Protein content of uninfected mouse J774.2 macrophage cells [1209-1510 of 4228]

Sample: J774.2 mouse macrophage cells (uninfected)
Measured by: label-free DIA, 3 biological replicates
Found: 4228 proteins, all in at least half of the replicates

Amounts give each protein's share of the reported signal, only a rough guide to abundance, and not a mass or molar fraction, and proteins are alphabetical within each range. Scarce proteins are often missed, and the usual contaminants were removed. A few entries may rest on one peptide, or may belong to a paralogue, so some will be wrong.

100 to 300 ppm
Aarsd1 – Alanyl-tRNA editing protein Aarsd1
Abcf2 – ATP-binding cassette sub-family F member 2
Abi3 – ABI gene family member 3
Abitram – Protein Abitram
Acadvl – Very long-chain specific acyl-CoA dehydrogenase, mitochondrial
Aco1 – Cytoplasmic aconitate hydratase
Acsl3 – Fatty acid CoA ligase Acsl3
Actn1 – Alpha-actinin-1
Adsl – Adenylosuccinate lyase
Ahcyl1 – S-adenosylhomocysteine hydrolase-like protein 1
Aldh1l1 – Cytosolic 10-formyltetrahydrofolate dehydrogenase
Alox5ap – Arachidonate 5-lipoxygenase-activating protein
Ap1b1 – AP-1 complex subunit beta-1
Ap3b1 – AP-3 complex subunit beta-1
Apobec1 – C->U-editing enzyme APOBEC-1
Arf6 – ADP-ribosylation factor 6
Arl1 – ADP-ribosylation factor-like protein 1
Arl8b – ADP-ribosylation factor-like protein 8B
Ass1 – Argininosuccinate synthase
Atp2b1 – Plasma membrane calcium-transporting ATPase 1
Atp6ap1 – V-type proton ATPase subunit S1
Atp6v1h – V-type proton ATPase subunit H
Bcat1 – Branched-chain-amino-acid aminotransferase, cytosolic
Bin1 – Myc box-dependent-interacting protein 1
Bin2 – Bridging integrator 2
Bpnt1 – 3'(2'),5'-bisphosphate nucleotidase 1
Brk1 – Protein BRICK1
Bsg – Basigin
Cab39 – Calcium-binding protein 39
Capn2 – Calpain-2 catalytic subunit
Capns1 – Calpain small subunit 1
Cdc123 – Translation initiation factor eIF2 assembly protein
Cdk4 – Cyclin-dependent kinase 4
Celf1 – CUGBP Elav-like family member 1
Cers2 – Ceramide synthase 2
Chchd4 – Mitochondrial intermembrane space import and assembly protein 40
Chmp5 – Charged multivesicular body protein 5
Ciapin1 – Anamorsin
Cops3 – COP9 signalosome complex subunit 3
Cops6 – COP9 signalosome complex subunit 6
Cox17 – Cytochrome c oxidase copper chaperone
Cox7b – Cytochrome c oxidase subunit 7B, mitochondrial
Cpne1 – Copine-1
Csk – Tyrosine-protein kinase CSK
Cth – Cystathionine gamma-lyase
Ctsc – Dipeptidyl peptidase 1
Cul2 – Cullin-2
Cyba – Cytochrome b-245 light chain
Cyp51a1 – Lanosterol 14-alpha demethylase
Ddx46 – Probable ATP-dependent RNA helicase DDX46
Ddx47 – Probable ATP-dependent RNA helicase DDX47
Ddx54 – ATP-dependent RNA helicase DDX54
Dnaja4 – DnaJ homolog subfamily A member 4
Dnm1l – Dynamin-1-like protein
Dync1i2 – Cytoplasmic dynein 1 intermediate chain 2
Dync1li1 – Cytoplasmic dynein 1 light intermediate chain 1
Dynlrb1 – Dynein light chain roadblock-type 1
Eci1 – Enoyl-CoA delta isomerase 1, mitochondrial
Eef1e1 – Eukaryotic translation elongation factor 1 epsilon-1
Emd – Emerin
Enoph1 – Enolase-phosphatase E1
Ensa – Alpha-endosulfine
Ergic1 – Endoplasmic reticulum-Golgi intermediate compartment protein 1
Evi2b – Protein EVI2B
Fkbp3 – Peptidyl-prolyl cis-trans isomerase FKBP3
Frg1 – Protein FRG1
Fxr1 – RNA-binding protein FXR1
Fxr2 – RNA-binding protein FXR2
Gar1 – H/ACA ribonucleoprotein complex subunit 1
Gclc – Glutamate--cysteine ligase catalytic subunit
Gcn1 – Stalled ribosome sensor GCN1
Gfm1 – Elongation factor G, mitochondrial
Gfus – GDP-L-fucose synthase
Glg1 – Golgi apparatus protein 1
Gls – Glutaminase kidney isoform, mitochondrial
Gng2 – Guanine nucleotide-binding protein G(I)/G(S)/G(O) subunit gamma-2
Golga2 – Golgin subfamily A member 2
Gps1 – COP9 signalosome complex subunit 1
Grk2 – Beta-adrenergic receptor kinase 1
Gtf2b – Transcription initiation factor IIB
Gtpbp4 – GTP-binding protein 4
H2-L – H-2 class I histocompatibility antigen, L-D alpha chain
Hdac1 – Histone deacetylase 1
Hells – Lymphocyte-specific helicase
Hirip3 – HIRA-interacting protein 3
Hk3 – Hexokinase-3
Hmgn5 – High mobility group nucleosome-binding domain-containing protein 5
Hpcal1 – Hippocalcin-like protein 1
Ifi35 – Interferon-induced 35 kDa protein homolog
Ik – Protein Red
Irf5 – Interferon regulatory factor 5
Jpt1 – Jupiter microtubule associated homolog 1
Lactb2 – Endoribonuclease LACTB2
Lamtor2 – Ragulator complex protein LAMTOR2
Lancl1 – Glutathione S-transferase LANCL1
Lcp2 – Lymphocyte cytosolic protein 2
Letm1 – Mitochondrial proton/calcium exchanger protein
Lgmn – Legumain
Lman2 – Vesicular integral-membrane protein VIP36
Lnpep – Leucyl-cystinyl aminopeptidase
Lrrc40 – Leucine-rich repeat-containing protein 40
Lrrfip1 – Leucine-rich repeat flightless-interacting protein 1
Lsm6 – U6 snRNA-associated Sm-like protein LSm6
Luc7l – Putative RNA-binding protein Luc7-like 1
Lypla1 – Acyl-protein thioesterase 1
Magoh – Protein mago nashi homolog
Manf – Mesencephalic astrocyte-derived neurotrophic factor
Map1lc3b – Microtubule-associated protein 1 light chain 3 beta
Map1s – Microtubule-associated protein 1S
Map4 – Microtubule-associated protein 4
Mcts1 – Malignant T-cell-amplified sequence 1
Metap1 – Methionine aminopeptidase 1
Micos13 – MICOS complex subunit MIC13
Mrfap1 – MORF4 family-associated protein 1
Mri1 – Methylthioribose-1-phosphate isomerase
Mtarc2 – Mitochondrial amidoxime reducing component 2
Mtco2 – Cytochrome c oxidase subunit 2
Mtx1 – Metaxin-1
Myadm – Myeloid-associated differentiation marker
Mycbp – c-Myc-binding protein
Myh10 – Myosin-10
Ncstn – Nicastrin
Ndufb4 – NADH dehydrogenase [ubiquinone] 1 beta subcomplex subunit 4
Ndufb5 – NADH dehydrogenase [ubiquinone] 1 beta subcomplex subunit 5, mitochondrial
Ndufc2 – NADH dehydrogenase [ubiquinone] 1 subunit C2
Ndufs1 – NADH-ubiquinone oxidoreductase 75 kDa subunit, mitochondrial
Necap2 – Adaptin ear-binding coat-associated protein 2
Nfkb1 – Nuclear factor NF-kappa-B p105 subunit
Nomo1 – BOS complex subunit NOMO1
Nop10 – H/ACA ribonucleoprotein complex subunit 3
Nrdc – Nardilysin
Nsdhl – Sterol-4-alpha-carboxylate 3-dehydrogenase, decarboxylating
Ogt – UDP-N-acetylglucosamine--peptide N-acetylglucosaminyltransferase 110 kDa subunit
Osbpl8 – Oxysterol-binding protein-related protein 8
Pabir1 – P2R1A-PPP2R2A-interacting phosphatase regulator 1
Pcyt2 – Ethanolamine-phosphate cytidylyltransferase
Phf5a – PHD finger-like domain-containing protein 5A
Picalm – Phosphatidylinositol-binding clathrin assembly protein
Pkn1 – Serine/threonine-protein kinase N1
Plcg2 – 1-phosphatidylinositol 4,5-bisphosphate phosphodiesterase gamma-2
Plekho2 – Pleckstrin homology domain-containing family O member 2
Ppig – Peptidyl-prolyl cis-trans isomerase G
Ppil1 – Peptidyl-prolyl cis-trans isomerase-like 1
Ppp1r18 – Phostensin
Ppp2r2a – Serine/threonine-protein phosphatase 2A 55 kDa regulatory subunit B alpha isoform
Ppp3cb – Serine/threonine-protein phosphatase 2B catalytic subunit beta isoform
Ppp4c – Serine/threonine-protein phosphatase 4 catalytic subunit
Ppp6c – Serine/threonine-protein phosphatase 6 catalytic subunit
Ppt1 – Palmitoyl-protein thioesterase 1
Pqbp1 – Polyglutamine-binding protein 1
Prkaca – cAMP-dependent protein kinase catalytic subunit alpha
Prpf6 – Pre-mRNA-processing factor 6
Prpsap2 – Phosphoribosyl pyrophosphate synthase-associated protein 2
Prrc2c – Protein PRRC2C
Psip1 – PC4 and SFRS1-interacting protein
Psmb5 – Proteasome subunit beta type-5
Psmd7 – 26S proteasome non-ATPase regulatory subunit 7
Ptbp3 – Polypyrimidine tract-binding protein 3
Ptpn18 – Tyrosine-protein phosphatase non-receptor type 18
Pycr3 – Pyrroline-5-carboxylate reductase 3
Pygb – Glycogen phosphorylase, brain form
Rps6ka1 – Ribosomal protein S6 kinase alpha-1
Rps6ka5 – Ribosomal protein S6 kinase alpha-5
Scamp2 – Secretory carrier-associated membrane protein 2
Sec13 – Protein SEC13 homolog
Sec31a – Protein transport protein Sec31A
Sec61b – Protein transport protein Sec61 subunit beta
Sephs1 – Selenide, water dikinase 1
Septin7 – Septin-7
Sf3b6 – Splicing factor 3B subunit 6
Sgpl1 – Sphingosine-1-phosphate lyase 1
Slc25a12 – Electrogenic aspartate/glutamate antiporter SLC25A12, mitochondrial
Slc27a4 – Long-chain fatty acid transport protein 4
Slc6a6 – Sodium- and chloride-dependent taurine transporter
Smarcc1 – SWI/SNF complex subunit SMARCC1
Snx18 – Sorting nexin-18
Sqstm1 – Sequestosome-1
Srp54 – Signal recognition particle subunit SRP54
Srp68 – Signal recognition particle subunit SRP68
Srp9 – Signal recognition particle 9 kDa protein
Stk10 – Serine/threonine-protein kinase 10
Tbc1d5 – TBC1 domain family member 5
Tes – Testin
Tjp2 – Tight junction protein 2
Tlr13 – Toll-like receptor 13
Tm9sf2 – Transmembrane 9 superfamily member 2
Tmed5 – Transmembrane emp24 domain-containing protein 5
Tnfaip8l2 – Tumor necrosis factor alpha-induced protein 8-like protein 2
Tomm40 – Mitochondrial import receptor subunit TOM40 homolog
Tomm70 – Mitochondrial import receptor subunit TOM70
Trappc3 – Trafficking protein particle complex subunit 3
Ttll12 – Tubulin--tyrosine ligase-like protein 12
Ube2q1 – Ubiquitin-conjugating enzyme E2 Q1
Ube2t – Ubiquitin-conjugating enzyme E2 T
Ubqln1 – Ubiquilin-1
Ubqln2 – Ubiquilin-2
Ufd1 – Ubiquitin recognition factor in ER-associated degradation protein 1
Uhrf1 – E3 ubiquitin-protein ligase UHRF1
Uqcrh – Cytochrome b-c1 complex subunit 6, mitochondrial
Uso1 – General vesicular transport factor p115
Vcl – Vinculin
Vps29 – Vacuolar protein sorting-associated protein 29
Vps52 – Vacuolar protein sorting-associated protein 52 homolog
Vsx2 – Visual system homeobox 2
Wars1 – Tryptophan--tRNA ligase, cytoplasmic
Was – Actin nucleation-promoting factor WAS
Wbp11 – WW domain-binding protein 11
Wdr77 – Methylosome protein WDR77
Ythdf3 – YTH domain-containing family protein 3
Zc3h15 – Zinc finger CCCH domain-containing protein 15
Zc3hav1 – Zinc finger CCCH-type antiviral protein 1
Zmpste24 – CAAX prenyl protease 1 homolog
Zranb2 – Zinc finger Ran-binding domain-containing protein 2

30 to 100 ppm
Acads – Short-chain specific acyl-CoA dehydrogenase, mitochondrial
Adpgk – ADP-dependent glucokinase
Alcam – CD166 antigen
Anxa6 – Annexin A6
Bclaf1 – Bcl-2-associated transcription factor 1
C5ar1 – C5a anaphylatoxin chemotactic receptor 1
Casp8 – Caspase-8
Ccs – Copper chaperone for superoxide dismutase
Chchd2 – Coiled-coil-helix-coiled-coil-helix domain-containing protein 2
Cherp – Calcium homeostasis endoplasmic reticulum protein
Chmp3 – Charged multivesicular body protein 3
Cnpy2 – Protein canopy homolog 2
Copg2 – Coatomer subunit gamma-2
Cops8 – COP9 signalosome complex subunit 8
Coro7 – Coronin-7
Creg1 – Protein CREG1
Csnk2a1 – Casein kinase II subunit alpha
Cttn – Src substrate cortactin
D8Ertd738e – Leydig cell tumor 10 kDa protein homolog
Dbnl – Drebrin-like protein
Ddx27 – Probable ATP-dependent RNA helicase DDX27
Degs1 – Sphingolipid delta(4)-desaturase DES1
Dnase2 – Deoxyribonuclease-2-alpha
Dpp3 – Dipeptidyl peptidase 3
Ecpas – Proteasome adapter and scaffold protein ECM29
Eif2ak2 – Interferon-induced, double-stranded RNA-activated protein kinase
Emc8 – ER membrane protein complex subunit 8
Epb41 – Protein 4.1
Fam98b – Protein FAM98B
Fhl3 – Four and a half LIM domains protein 3
Flii – Protein flightless-1 homolog
Glb1 – Beta-galactosidase
Gmfb – Glia maturation factor beta
Hexim1 – Protein HEXIM1
Hnrnph2 – Heterogeneous nuclear ribonucleoprotein H2
Hspa14 – Heat shock 70 kDa protein 14
Ipo9 – Importin-9
Lap3 – Cytosol aminopeptidase
Limd2 – LIM domain-containing protein 2
Lta4h – Leukotriene A-4 hydrolase
Luc7l3 – Luc7-like protein 3
Lypla2 – Acyl-protein thioesterase 2
Lzic – Protein LZIC
Myo1b – Unconventional myosin-Ib
Myo1f – Unconventional myosin-If
Myof – Myoferlin
Napsa – Napsin-A
Ncln – BOS complex subunit NCLN
Ndufa10 – NADH dehydrogenase [ubiquinone] 1 alpha subcomplex subunit 10, mitochondrial
Ndufb10 – NADH dehydrogenase [ubiquinone] 1 beta subcomplex subunit 10
Ndufs2 – NADH dehydrogenase [ubiquinone] iron-sulfur protein 2, mitochondrial
Nup214 – Nuclear pore complex protein Nup214
Nup50 – Nuclear pore complex protein Nup50
Nup62 – Nuclear pore glycoprotein p62
Nup88 – Nuclear pore complex protein Nup88
Ovca2 – Esterase OVCA2
Pin1 – Peptidyl-prolyl cis-trans isomerase NIMA-interacting 1
Plxnb2 – Plexin-B2
Pole3 – DNA polymerase epsilon subunit 3
Prkar2a – cAMP-dependent protein kinase type II-alpha regulatory subunit
Prpf31 – U4/U6 small nuclear ribonucleoprotein Prp31
Prpf4 – U4/U6 small nuclear ribonucleoprotein Prp4
Psmb9 – Proteasome subunit beta type-9
Rae1 – mRNA export factor
Rexo2 – Oligoribonuclease, mitochondrial
Rnmt – mRNA cap guanine-N(7) methyltransferase
Rtn3 – Reticulon-3
S100a13 – Protein S100-A13
Sec24a – Protein transport protein Sec24A
Slc38a2 – Sodium-coupled neutral amino acid symporter 2
Smc3 – Structural maintenance of chromosomes protein 3
Sms – Spermine synthase
Smtn – Smoothelin
Spcs1 – Signal peptidase complex subunit 1
Tbcb – Tubulin-folding cofactor B
Tma7 – Translation machinery-associated protein 7
Tmx3 – Protein disulfide-isomerase TMX3
Tpp1 – Tripeptidyl-peptidase 1
Trex1 – Three-prime repair exonuclease 1
Trio – Triple functional domain protein
Trmt2a – tRNA (uracil-5-)-methyltransferase homolog A
Ube2c – Ubiquitin-conjugating enzyme E2 C
Ube2z – Ubiquitin-conjugating enzyme E2 Z
Ubxn1 – UBX domain-containing protein 1
Upf1 – Regulator of nonsense transcripts 1
Uqcrfs1 – Cytochrome b-c1 complex subunit Rieske, mitochondrial
Vamp8 – Vesicle-associated membrane protein 8
Vma21 – Vacuolar ATPase assembly integral membrane protein Vma21
Yme1l1 – ATP-dependent zinc metalloprotease YME1L1